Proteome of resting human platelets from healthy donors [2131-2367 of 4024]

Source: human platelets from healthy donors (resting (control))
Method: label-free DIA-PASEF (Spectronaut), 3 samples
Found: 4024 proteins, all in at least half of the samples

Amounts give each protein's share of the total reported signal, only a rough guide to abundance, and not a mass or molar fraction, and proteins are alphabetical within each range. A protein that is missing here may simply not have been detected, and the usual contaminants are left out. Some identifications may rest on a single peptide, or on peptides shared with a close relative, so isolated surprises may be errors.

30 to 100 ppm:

| symbol | protein name |
| --- | --- |
| ABHD4 | (Lyso)-N-acylphosphatidylethanolamine lipase |
| ACAD8 | Isobutyryl-CoA dehydrogenase, mitochondrial |
| ACAD9 | Complex I assembly factor ACAD9, mitochondrial |
| ACADS | Short-chain specific acyl-CoA dehydrogenase, mitochondrial |
| AGAP1 | Arf-GAP with GTPase, ANK repeat and PH domain-containing protein 1 |
| AIMP2 | Aminoacyl tRNA synthase complex-interacting multifunctional protein 2 |
| ALDOC | Fructose-bisphosphate aldolase C |
| ALG3 | Dol-P-Man:Man(5)GlcNAc(2)-PP-Dol alpha-1,3-mannosyltransferase |
| AP3B2 | AP-3 complex subunit beta-2 |
| ARL15 | ADP-ribosylation factor-like protein 15 |
| ARMC8 | Armadillo repeat-containing protein 8 |
| ATP11B | Phospholipid-transporting ATPase IF |
| AVL9 | Late secretory pathway protein AVL9 homolog |
| BAG5 | BAG family molecular chaperone regulator 5 |
| BANF1 | Barrier-to-autointegration factor |
| BLTP3A | Bridge-like lipid transfer protein family member 3A |
| BPNT2 | Golgi-resident adenosine 3',5'-bisphosphate 3'-phosphatase |
| BRCC3 | Lys-63-specific deubiquitinase BRCC36 |
| CC2D1B | Coiled-coil and C2 domain-containing protein 1B |
| CEMIP | Cell migration-inducing and hyaluronan-binding protein |
| CEP170 | Centrosomal protein of 170 kDa |
| CHMP2B | Charged multivesicular body protein 2b |
| CIRBP | Cold-inducible RNA-binding protein |
| CLCN4 | H(+)/Cl(-) exchange transporter 4 |
| CLPP | ATP-dependent Clp protease proteolytic subunit, mitochondrial |
| COG2 | Conserved oligomeric Golgi complex subunit 2 |
| COMTD1 | Catechol O-methyltransferase domain-containing protein 1 |
| COPS3 | COP9 signalosome complex subunit 3 |
| CRK | Adapter molecule crk |
| CSDE1 | Cold shock domain-containing protein E1 |
| CUL1 | Cullin-1 |
| CYB5A | Cytochrome b5 |
| DBT | Lipoamide acyltransferase component of branched-chain alpha-keto acid dehydrogenase complex, mitochondrial |
| DCAKD | Dephospho-CoA kinase domain-containing protein |
| DDRGK1 | DDRGK domain-containing protein 1 |
| DENND2C | DENN domain-containing protein 2C |
| DUT | Deoxyuridine 5'-triphosphate nucleotidohydrolase, mitochondrial |
| DYRK1A | Dual specificity tyrosine-phosphorylation-regulated kinase 1A |
| EBP | 3-beta-hydroxysteroid-Delta(8),Delta(7)-isomerase |
| ECI1 | Enoyl-CoA delta isomerase 1, mitochondrial |
| ELMOD2 | ELMO domain-containing protein 2 |
| EMC2 | ER membrane protein complex subunit 2 |
| EPHB4 | Ephrin type-B receptor 4 |
| EXOC3 | Exocyst complex component 3 |
| EXOC8 | Exocyst complex component 8 |
| FAF2 | FAS-associated factor 2 |
| FBXO7 | F-box only protein 7 |
| FEZ2 | Fasciculation and elongation protein zeta-2 |
| FN3KRP | Ketosamine-3-kinase |
| GALT | Galactose-1-phosphate uridylyltransferase |
| GLCE | D-glucuronyl C5-epimerase |
| GMPPB | Mannose-1-phosphate guanylyltransferase catalytic subunit beta |
| GMPS | GMP synthase [glutamine-hydrolyzing] |
| GNPAT | Dihydroxyacetone phosphate acyltransferase |
| GOLT1B | Vesicle transport protein GOT1B |
| GOPC | Golgi-associated PDZ and coiled-coil motif-containing protein |
| GOSR1 | Golgi SNAP receptor complex member 1 |
| GPCPD1 | Glycerophosphocholine phosphodiesterase GPCPD1 |
| GTPBP1 | GTP-binding protein 1 |
| HDHD3 | Haloacid dehalogenase-like hydrolase domain-containing protein 3 |
| HINT2 | Adenosine 5'-monophosphoramidase HINT2 |
| HMGB1 | High mobility group protein B1 |
| HRG | Histidine-rich glycoprotein |
| HTATIP2 | Protein HTATIP2 |
| ITGAV | Integrin alpha-V |
| ITPA | Inosine triphosphate pyrophosphatase |
| KCNA2 | Potassium voltage-gated channel subfamily A member 2 |
| L3HYPDH | Trans-3-hydroxy-L-proline dehydratase |
| LAMP1 | Lysosome-associated membrane glycoprotein 1 |
| LRCH1 | Leucine-rich repeat and calponin homology domain-containing protein 1 |
| MACROD1 | ADP-ribose glycohydrolase MACROD1 |
| MLC1 | Membrane protein MLC1 |
| MON2 | Protein MON2 homolog |
| MOSPD2 | Motile sperm domain-containing protein 2 |
| MPL | Thrombopoietin receptor |
| MTSS2 | Protein MTSS 2 |
| MTURN | Maturin |
| MVD | Diphosphomevalonate decarboxylase |
| NCEH1 | Neutral cholesterol ester hydrolase 1 |
| NDUFA5 | NADH dehydrogenase [ubiquinone] 1 alpha subcomplex subunit 5 |
| NDUFB8 | NADH dehydrogenase [ubiquinone] 1 beta subcomplex subunit 8, mitochondrial |
| NDUFV3 | NADH dehydrogenase [ubiquinone] flavoprotein 3, mitochondrial |
| NFKB1 | Nuclear factor NF-kappa-B p105 subunit |
| NUDT16 | U8 snoRNA-decapping enzyme |
| OPLAH | 5-oxoprolinase |
| PAWR | PRKC apoptosis WT1 regulator protein |
| PCCA | Propionyl-CoA carboxylase alpha chain, mitochondrial |
| PCYT2 | Ethanolamine-phosphate cytidylyltransferase |
| PDK3 | [Pyruvate dehydrogenase (acetyl-transferring)] kinase isozyme 3, mitochondrial |
| PHKB | Phosphorylase b kinase regulatory subunit beta |
| PIP5K1A | Phosphatidylinositol 4-phosphate 5-kinase type-1 alpha |
| PLCH1 | 1-phosphatidylinositol 4,5-bisphosphate phosphodiesterase eta-1 |
| PLXNA4 | Plexin-A4 |
| PPP1R3D | Protein phosphatase 1 regulatory subunit 3D |
| PRKAR1B | cAMP-dependent protein kinase type I-beta regulatory subunit |
| PRPSAP1 | Phosphoribosyl pyrophosphate synthase-associated protein 1 |
| PSMD13 | 26S proteasome non-ATPase regulatory subunit 13 |
| PTPN23 | Tyrosine-protein phosphatase non-receptor type 23 |
| QSOX1 | Sulfhydryl oxidase 1 |
| RALGAPA2 | Ral GTPase-activating protein subunit alpha-2 |
| RAPGEF2 | Rap guanine nucleotide exchange factor 2 |
| RELA | Transcription factor p65 |
| REPS2 | RalBP1-associated Eps domain-containing protein 2 |
| REXO2 | Oligoribonuclease, mitochondrial |
| RINL | Ras and Rab interactor-like protein |
| RPIA | Ribose-5-phosphate isomerase |
| RPLP2 | Large ribosomal subunit protein P2 |
| RPS6KA1 | Ribosomal protein S6 kinase alpha-1 |
| S100A9 | Protein S100-A9 |
| SDHAF4 | Succinate dehydrogenase assembly factor 4, mitochondrial |
| SFXN2 | Sideroflexin-2 |
| SIRT2 | NAD-dependent protein deacetylase sirtuin-2 |
| SLC25A13 | Electrogenic aspartate/glutamate antiporter SLC25A13, mitochondrial |
| SLC25A15 | Mitochondrial ornithine transporter 1 |
| SLC44A2 | Choline transporter-like protein 2 |
| SLC4A2 | Anion exchange protein 2 |
| SLC6A4 | Sodium-dependent serotonin transporter |
| SNAPIN | SNARE-associated protein Snapin |
| SNX30 | Sorting nexin-30 |
| SPAG9 | C-Jun-amino-terminal kinase-interacting protein 4 |
| SPRYD4 | SPRY domain-containing protein 4 |
| STAMBP | STAM-binding protein |
| STAT6 | Signal transducer and activator of transcription 6 |
| STRIP2 | Striatin-interacting protein 2 |
| TARDBP | TAR DNA-binding protein 43 |
| TBC1D23 | TBC1 domain family member 23 |
| TEX2 | Testis-expressed protein 2 |
| TIA1 | Cytotoxic granule associated RNA binding protein TIA1 |
| TIMM50 | Mitochondrial import inner membrane translocase subunit TIM50 |
| TM6SF1 | Transmembrane 6 superfamily member 1 |
| TMCC2 | Transmembrane and coiled-coil domains protein 2 |
| TMEM128 | Transmembrane protein 128 |
| TNFAIP8L2 | Tumor necrosis factor alpha-induced protein 8-like protein 2 |
| TNXB | Tenascin-X |
| TOM1L1 | TOM1-like protein 1 |
| TUT4 | Terminal uridylyltransferase 4 |
| UBAC1 | Ubiquitin-associated domain-containing protein 1 |
| USP12 | Ubiquitin carboxyl-terminal hydrolase 12 |
| UTP14A | U3 small nucleolar RNA-associated protein 14 homolog A |
| VAC14 | Protein VAC14 homolog |
| VIL1 | Villin-1 |
| VPS18 | Vacuolar protein sorting-associated protein 18 homolog |
| VTA1 | Vacuolar protein sorting-associated protein VTA1 homolog |
| WASH3P | Putative WAS protein family homolog 3 |
| XPOT | Exportin-T |
| ZFAND1 | AN1-type zinc finger protein 1 |

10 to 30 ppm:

| symbol | protein name |
| --- | --- |
| ABCE1 | ATP-binding cassette sub-family E member 1 |
| ABRAXAS2 | BRISC complex subunit Abraxas 2 |
| ACAT1 | Acetyl-CoA acetyltransferase, mitochondrial |
| ANP32B | Acidic leucine-rich nuclear phosphoprotein 32 family member B |
| ANXA6 | Annexin A6 |
| ARMC6 | Armadillo repeat-containing protein 6 |
| ARSA | Arylsulfatase A |
| ATP5IF1 | ATPase inhibitor, mitochondrial |
| ATP6V1H | V-type proton ATPase subunit H |
| BORCS5 | BLOC-1-related complex subunit 5 |
| BRAF | Serine/threonine-protein kinase B-raf |
| CARHSP1 | Calcium-regulated heat-stable protein 1 |
| CARS2 | Probable cysteine--tRNA ligase, mitochondrial |
| CCDC43 | Coiled-coil domain-containing protein 43 |
| CDC16 | Cell division cycle protein 16 homolog |
| CDC42BPA | Serine/threonine-protein kinase MRCK alpha |
| CHMP3 | Charged multivesicular body protein 3 |
| CHMP4A | Charged multivesicular body protein 4a |
| CHORDC1 | Cysteine and histidine-rich domain-containing protein 1 |
| CLEC11A | C-type lectin domain family 11 member A |
| COA3 | Cytochrome c oxidase assembly factor 3 homolog, mitochondrial |
| COG1 | Conserved oligomeric Golgi complex subunit 1 |
| COLGALT1 | Procollagen galactosyltransferase 1 |
| CSNK1G1 | Casein kinase I isoform gamma-1 |
| EFR3A | Protein EFR3 homolog A |
| EIF2A | Eukaryotic translation initiation factor 2A |
| EXOC7 | Exocyst complex component 7 |
| FAM98A | Protein FAM98A |
| GBA2 | Non-lysosomal glucosylceramidase |
| GDE1 | Glycerophosphodiester phosphodiesterase 1 |
| GET4 | Golgi to ER traffic protein 4 homolog |
| GLS | Glutaminase kidney isoform, mitochondrial |
| GNAI3 | Guanine nucleotide-binding protein G(i) subunit alpha-3 |
| GNG5B/GNG5 | Guanine nucleotide-binding protein G(I)/G(S)/G(O) subunit gamma-5B |
| HIF1AN | Hypoxia-inducible factor 1-alpha inhibitor |
| IGHG4 | Immunoglobulin heavy constant gamma 4 |
| IRAG2 | Inositol 1,4,5-triphosphate receptor associated 2 |
| ITSN1 | Intersectin-1 |
| JUP | Junction plakoglobin |
| KCNAB2 | Voltage-gated potassium channel subunit beta-2 |
| KRTCAP2 | Dolichyl-diphosphooligosaccharide--protein glycosyltransferase subunit KCP2 |
| LACTB | Serine beta-lactamase-like protein LACTB, mitochondrial |
| LAMTOR2 | Ragulator complex protein LAMTOR2 |
| MEAK7 | MTOR-associated protein MEAK7 |
| MROH1 | Maestro heat-like repeat-containing protein family member 1 |
| MRPL47 | Large ribosomal subunit protein uL29m |
| NAA15 | N-alpha-acetyltransferase 15, NatA auxiliary subunit |
| NAGA | Alpha-N-acetylgalactosaminidase |
| NCSTN | Nicastrin |
| NDUFB9 | NADH dehydrogenase [ubiquinone] 1 beta subcomplex subunit 9 |
| NDUFC2 | NADH dehydrogenase [ubiquinone] 1 subunit C2 |
| NFATC1 | Nuclear factor of activated T-cells, cytoplasmic 1 |
| NMI | N-myc-interactor |
| NSDHL | Sterol-4-alpha-carboxylate 3-dehydrogenase, decarboxylating |
| OPHN1 | Oligophrenin-1 |
| ORMDL3 | ORM1-like protein 3 |
| PDE12 | 2',5'-phosphodiesterase 12 |
| PIK3R1 | Phosphatidylinositol 3-kinase regulatory subunit alpha |
| PMPCB | Mitochondrial-processing peptidase subunit beta |
| PNPLA6 | Patatin-like phospholipase domain-containing protein 6 |
| PPIL1 | Peptidyl-prolyl cis-trans isomerase-like 1 |
| PRKX | cAMP-dependent protein kinase catalytic subunit PRKX |
| PRRC2A | Protein PRRC2A |
| PRSS50 | Probable threonine protease PRSS50 |
| PTDSS1 | Phosphatidylserine synthase 1 |
| RALGAPB | Ral GTPase-activating protein subunit beta |
| RBM3 | RNA-binding protein 3 |
| RPSA | Small ribosomal subunit protein uS2 |
| RWDD1 | RWD domain-containing protein 1 |
| SDF2L1 | Stromal cell-derived factor 2-like protein 1 |
| SLC27A3 | Long-chain fatty acid transport protein 3 |
| SNTB2 | Beta-2-syntrophin |
| SPART | Spartin |
| SSH3 | Protein phosphatase Slingshot homolog 3 |
| STUB1 | E3 ubiquitin-protein ligase CHIP |
| SZRD1 | SUZ RNA-binding domain-containing |
| TBC1D5 | TBC1 domain family member 5 |
| TBCE | Tubulin-specific chaperone E |
| TIMM22 | Mitochondrial import inner membrane translocase subunit Tim22 |
| TM9SF4 | Transmembrane 9 superfamily member 4 |
| TNPO2 | Transportin-2 |
| TPD52 | Tumor protein D52 |
| TRAF2 | TNF receptor-associated factor 2 |
| TRAPPC1 | Trafficking protein particle complex subunit 1 |
| TSPAN14 | Tetraspanin-14 |
| TTC39B | Tetratricopeptide repeat protein 39B |
| UBE2I | SUMO-conjugating enzyme UBC9 |
| UQCRH | Cytochrome b-c1 complex subunit 6, mitochondrial |
| VTI1A | Vesicle transport through interaction with t-SNAREs homolog 1A |
| WDR26 | WD repeat-containing protein 26 |
| XYLT2 | Xylosyltransferase 2 |